Polar metabolites of female Ceratodon purpureus protonema (positive-ion LC-MS)

Protonema, the filamentous juvenile stage of the moss Ceratodon purpureus, was grown for six days under standard conditions from female plants, then flash frozen and freeze-dried. The species has separate male and female individuals, and the study asks whether the sexes differ in the small molecules they make. This page profiles the female material by reversed-phase liquid chromatography–mass spectrometry in positive ion mode.

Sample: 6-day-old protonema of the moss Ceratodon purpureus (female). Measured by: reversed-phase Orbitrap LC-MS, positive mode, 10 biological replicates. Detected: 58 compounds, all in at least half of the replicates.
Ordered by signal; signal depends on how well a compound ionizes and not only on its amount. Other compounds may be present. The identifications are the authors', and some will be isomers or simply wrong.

Glutamine; Glutamic acid; GABA; N6,N6,N6-Trimethyllysine; Arginine; Phenylalanine; Threonine or Homoserine; Aspartic acid; Isoleucine; Alanine or Sarcosine; Proline; Phosphocholine; Valine; Serine; Asparagine.
Tryptophan; Allantoin; Citric acid; Tyrosine; Histidine; Picolinic acid; Hexose disaccharide; LL-2,6-Diaminoheptanedioic acid; D-Malic acid; Methionine; Methyl beta-D-galactoside; Adenine; Cytosine; 2-Aminoadipic acid or N-Methylglutamic acid; Pipecolic acid.
AMP; S-Adenosylmethionine; 4-Guanidinobutanoic acid; Glycerol 3-phosphate; Hexose; Citramalic acid; Pyridoxal; Ornithine; Phenethylamine; Nicotinamide; Hydroxyproline; UMP; Pyridoxal 5'-phosphate; 5-Methylcytosine; N-Acetylglutamic acid.
Hypoxanthine; GMP; Cytidine; Guanine; 3-Hydroxy-3-methylglutaric acid; 2-Aminophenol; 4-Hydroxyphenylglycine; Uric acid; Carnitine; 6-Deoxyhexose; Pyridoxine; Glutaric acid; Pantothenic acid.

Glutamine and glutamate lead by a wide margin, followed by GABA and other free amino acids, which is typical of actively growing, nitrogen-assimilating plant tissue. Nucleotides, S-adenosylmethionine and phosphocholine also appear, consistent with an extract of whole cells rather than of secreted material alone.